purA, Adenylosuccinate synthetase in Enterococcus faecalis [Q839Y4]

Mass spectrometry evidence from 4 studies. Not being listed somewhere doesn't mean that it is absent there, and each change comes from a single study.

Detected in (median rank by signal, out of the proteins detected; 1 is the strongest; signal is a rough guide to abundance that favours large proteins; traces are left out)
cultured cells; #220 of 1700 (2 studies, 140 to 290)
biofilm (Proteus mirabilis with Escherichia coli with Enterococcus faecalis); #600 of 5700 (1 study)
biofilm (Proteus mirabilis with Enterococcus faecalis); #690 of 5000 (1 study)

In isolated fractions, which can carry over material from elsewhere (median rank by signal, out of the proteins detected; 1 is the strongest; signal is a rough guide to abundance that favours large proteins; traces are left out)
cultured cells, soluble fraction; #290 of 1500 (1 study)